# cnp3 (Inner kinetochore subunit cnp3), Schizosaccharomyces pombe

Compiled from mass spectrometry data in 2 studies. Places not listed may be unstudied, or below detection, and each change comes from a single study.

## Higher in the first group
Schizosaccharomyces pombe whole-cell lysates; phosphate-free medium for 8 h vs before starvation: 1.9-fold
Schizosaccharomyces pombe whole-cell lysates; phosphate-free medium for 12 h vs before starvation: 2-fold
Schizosaccharomyces pombe whole-cell lysates; phosphate-free medium for 24 h vs before starvation: 2.5-fold

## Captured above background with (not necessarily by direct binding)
anti-GFP pull-downs of MNase-solubilized chromatin from fission yeast cells; GFP-CENP-A (Cnp1) pull-down vs untagged control: 700-fold (n=4)